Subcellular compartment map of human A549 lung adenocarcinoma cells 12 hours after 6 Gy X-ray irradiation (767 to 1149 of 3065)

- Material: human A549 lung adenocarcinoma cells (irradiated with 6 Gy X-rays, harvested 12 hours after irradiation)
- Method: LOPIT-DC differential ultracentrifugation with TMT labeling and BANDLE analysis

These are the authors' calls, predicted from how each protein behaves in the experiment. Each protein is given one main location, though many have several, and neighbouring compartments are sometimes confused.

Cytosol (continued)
LTA4H; LUC7L; LUC7L2: annotated in UniProt as nucleus and nucleoplasm; LYPLA2; LZIC; LZTFL1; MAD2L1; MAGED2; MALT1; MAN2C1; MAP2K1; MAP2K2; MAP2K4; MAP2K6; MAPK1; MAPK14; MAPK8; MAPKAPK2; MAPRE1; MAT2A; MAT2B; MCMBP: annotated in UniProt as nucleus; MDH1.
ME1; MEMO1; METTL1: annotated in UniProt as nucleus; METTL14: annotated in UniProt as nucleus; METTL26; MGLL; MICAL3; MID1IP1; MIEN1; MIF; MMS19; MON2: annotated in UniProt as early endosome membrane; MPI; MPP1: annotated in UniProt as cell membrane and cell projection; MRI1; MSTO1; MT1X; MTPN; MVK; MYD88; MYG1: annotated in UniProt as nucleus and nucleoplasm; MYH14; MYH9.
MYL12B; MYL6; MYL6B; MYL9; MYLK2; MYO6; MYO9B; Mgu; NADSYN1; NAE1: annotated in UniProt as cell membrane; NAGK; NAMPT; NANS; NAP1L1; NAP1L4; NAPRT; NARS1; NASP; NAT1; NAXE: annotated in UniProt as mitochondrion and secreted; NCDN; NCK1; NCOA2: annotated in UniProt as nucleus.
NCOA4; NCOA7: annotated in UniProt as nucleus; NDRG1; NDRG3; NDST1: annotated in UniProt as Golgi; NEDD4; NEDD4L; NEK9; NFATC2IP; NFKB1; NFKB2; NFKBIB; NGLY1; NHERF1; NHLRC2; NIBAN1; NIBAN2; NIF3L1; NIT1; NIT2; NLRP2; NME1; NME2.
NMI; NNMT; NOL3; NOX5: annotated in UniProt as endoplasmic reticulum and cell membrane; NPEPL1; NPEPPS; NR3C1; NRBP1; NRDC: annotated in UniProt as mitochondrion and cell projection; NSFL1C; NSUN2; NT5C; NT5C2; NT5DC1; NUB1: annotated in UniProt as nucleus; NUBP1; NUBP2; NUCKS1: annotated in UniProt as nucleus and chromosome; NUDC; NUDCD1; NUDCD2; NUDCD3; NUDT1.
NUDT2; NUDT3; NUDT4; NUDT5: annotated in UniProt as nucleus; NUDT9: annotated in UniProt as mitochondrion; NUFIP1: annotated in UniProt as nucleus; NUTF2; NXN; OGA; OGFOD1; OGFR; OLA1; OPLAH; OPTN; OSBP; OSBPL11: annotated in UniProt as late endosome membrane and Golgi; OSGEP; OTUB1; OTUD5: annotated in UniProt as nucleus; OTULIN; OVCA2; OXSR1; PAFAH1B1.
PAFAH1B2; PAFAH1B3; PAICS; PAIP2; PAK1; PAK2; PANK4; PAPOLA; PAPSS1; PAPSS2; PARK7; PBDC1; PCBD1; PCMT1; PCMTD1; PCNA: annotated in UniProt as nucleus; PCTP; PCYT1A; PCYT2; PDCD10; PDCD5; PDCD6; PDCD6IP.
PDE12: annotated in UniProt as mitochondrion; PDE4D; PDLIM1; PDLIM2; PDPK1; PDXDC1; PDXK; PDXP; PEA15; PEBP1; PEF1; PEPD; PEX19; PFAS; PFDN1; PFDN2; PFDN4; PFDN5; PFDN6; PFKL; PFKM; PFKP; PFN1.
PFN2; PGAM1; PGD; PGK1; PGK2; PGLS; PGM1; PGM2; PGM2L1; PGM3; PGP; PHACTR4; PHAX; PHGDH; PHKA1: annotated in UniProt as cell membrane; PHPT1; PIN1; PIR; PITHD1; PITPNA; PITPNB: annotated in UniProt as Golgi and endoplasmic reticulum; PKM; PKN1.
PLA2G4A; PLAA; PLCG1: annotated in UniProt as cell projection and lamellipodium; PLEKHO2; PLIN2: annotated in UniProt as membrane and lipid droplet; PLIN3; PLPBP; PLS1; PLS3; PM20D2; PML; PMM2; PMVK; PNISR: annotated in UniProt as nucleus; PNMA2: annotated in UniProt as nucleus and nucleolus; PNP; PNPO; POF1B: annotated in UniProt as cell junction and tight junction; POLE3: annotated in UniProt as nucleus; POLE4: annotated in UniProt as nucleus; POLR2M: annotated in UniProt as nucleus; POMP; PPA1.
PPAT; PPCS; PPID; PPIL3; PPM1A; PPM1B; PPM1F; PPM1G; PPME1; PPP1R11; PPP1R2; PPP1R7: annotated in UniProt as nucleus; PPP2CA; PPP2CB; PPP2R1A; PPP2R1B; PPP2R2A; PPP2R5A; PPP2R5D; PPP2R5E; PPP3CA; PPP3R1; PPP4C.
PPP4R1; PPP4R2; PPP4R3A; PPP5C; PPP6C; PPP6R1; PPP6R3; PRDX6; PREP; PREPL; PRIM2; PRKAA1; PRKACB; PRKAG1; PRKAR1A: annotated in UniProt as cell membrane; PRKCA; PRKD2; PRKRIP1: annotated in UniProt as nucleus and nucleolus; PRMT1; PRMT3; PRTFDC1; PRUNE1; PSAT1.
PSMD10; PSMD5; PSMD9; PSME3; PSME3IP1: annotated in UniProt as nucleus; PSMF1; PSMG2: annotated in UniProt as nucleus; PSPH; PTER; PTGES3; PTGR1; PTGR2; PTMA: annotated in UniProt as nucleus; PTMS; PTPA; PTPN12; PTRHD1; PUDP; PXN; PYCARD; PYCR3; PYGB; PYGL.
QDPR; QNG1; QRICH1; QTRT2; RABEP1; RABEP2; RABEPK; RABGAP1; RABGAP1L; RABGEF1; RABGGTA; RABL6; RAD1: annotated in UniProt as nucleus; RAD23A: annotated in UniProt as nucleus; RAD23B; RAMAC: annotated in UniProt as nucleus; RAN; RANBP1; RANBP3; RANGRF; RAP1GDS1; RAPGEF1: annotated in UniProt as early endosome; RASA1.
RASSF2; RBBP9; RBCK1; RBKS; RBSN: annotated in UniProt as cell membrane and early endosome membrane; REL: annotated in UniProt as nucleus; RELA; RELCH: annotated in UniProt as recycling endosome and Golgi; REXO2; RGS10; RHEB; RHOC: annotated in UniProt as cell membrane and cleavage furrow; RHPN2; RIC8A; RILPL1; RIMOC1; RIN1; RIPK1; RNASEH2A: annotated in UniProt as nucleus; RNASEH2C: annotated in UniProt as nucleus; RNF113A: annotated in UniProt as nucleus; RNF114; RNF126.
RNF14; RNF181; RNF34; RNF7; RNH1; RNMT: annotated in UniProt as nucleus; RNPEP: annotated in UniProt as secreted; RO60; ROCK1; RPA1: annotated in UniProt as nucleus and pml body; RPA2: annotated in UniProt as nucleus and pml body; RPA3: annotated in UniProt as nucleus; RPAP1: annotated in UniProt as nucleus; RPE; RPIA; RPS6KA1; RPS6KA3; RPS6KB1; RPUSD2; RRAGB; RRAGC; RRM1; RRM2B.
RTF1: annotated in UniProt as nucleus and nucleoplasm; RWDD1; S100A11; S100A13; S100A16; S100A3; S100A4; S100A6; S100P; SAAL1: annotated in UniProt as nucleus; SAE1: annotated in UniProt as nucleus; SAMHD1: annotated in UniProt as nucleus and chromosome; SAP30BP: annotated in UniProt as nucleus; SARS1; SART3.